Reg1 (Lithostathine-1) in Mus musculus

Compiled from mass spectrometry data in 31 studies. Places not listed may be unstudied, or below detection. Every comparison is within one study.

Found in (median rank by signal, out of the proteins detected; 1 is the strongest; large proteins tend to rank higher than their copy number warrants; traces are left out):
- pancreas | no. 42 of 4800 (4 studies, 33 to 210)
- urine | no. 200 of 1300 (2 studies, 31 to 370)
- feces (microbial community with Mus musculus) | no. 200 of 310 (1 study)
- jejunum | no. 1300 of 7600 (2 studies, 520 to 2000)
- pancreatic islets | no. 1100 of 5700 (6 studies, 160 to 3900)
- intestine | no. 1300 of 7600 (3 studies, 320 to 1900)
- cecal contents (microbial community with Mus musculus) | no. 830 of 1800 (1 study)
- blood plasma | no. 720 of 1100 (3 studies, 560 to 740)
- stomach | no. 2300 of 8000 (2 studies, 890 to 3700)
- spleen | no. 3600 of 8100 (3 studies, 2000 to 5500)
- kidney tubules | no. 4000 of 6100 (2 studies, 3700 to 4300)
- kidney | no. 4400 of 6600 (3 studies, 2900 to 4600)

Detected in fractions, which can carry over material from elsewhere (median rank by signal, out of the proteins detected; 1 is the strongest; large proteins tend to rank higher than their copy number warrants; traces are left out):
- intestinal organoids, mitochondria | no. 110 of 2700 (1 study)
- blood serum, VLDL | no. 140 of 960 (1 study)
- pancreas, soluble fraction | no. 1100 of 4000 (1 study)

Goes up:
- adenine-induced chronic kidney disease vs control diet, both vehicle-treated, in blood serum of adult male C57BL/6JCrl mice: 2.8x (n=5)
- differentiated enterocyte-like state (Wnt inhibition with IWP-2) vs crypt-like state (Wnt stimulation with CHIR99021), in mini-gut organoids grown from mouse Lgr5+ intestinal stem cells in Matrigel: 10000x (n=3)
- differentiated enterocyte-like state (Wnt inhibition with IWP-2) vs crypt-like state (Wnt stimulation with CHIR99021), in culture medium of mini-gut organoids grown from mouse Lgr5+ intestinal stem cells: 11x (n=2)
- differentiated (Wnt inhibition, IWP-2) vs crypt-like (Wnt stimulation, CHIR99021), in mini-gut organoids grown in Matrigel from mouse Lgr5+ intestinal stem cells: 10000x (n=3)
- 4 weeks vs 1 week of age, in kidney of C57BL/6J mice: quantified only in 4 weeks (n=10)
- cerulein-induced acute pancreatitis vs sham, in pancreas of mice: 1.5x (n=6)
- proximal tubule megalin deletion vs Cre-negative control, before cardiac arrest and CPR, in 24 h urine collections from adult LRP2(fl/fl);apoE-Cre mice: 50x (n=2)

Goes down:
- H. pylori gavage (4 weeks) vs water gavage, in serum of mice: 4.2x (n=6)
- Keap1 knockdown vs wild type, in mitochondria-enriched fractions from early-passage intestinal organoids of C57BL/6 mice: 5.7x (n=3)